# Felis catus UPF1 (Upf1 domain-containing protein)

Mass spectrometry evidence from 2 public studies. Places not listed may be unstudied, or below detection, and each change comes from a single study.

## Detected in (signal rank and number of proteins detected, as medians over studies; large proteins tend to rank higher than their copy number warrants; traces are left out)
renal medulla  no. 720 of 2400 (1 study)
renal cortex  no. 950 of 2600 (1 study)
oocytes  no. 2000 of 3200 (1 study)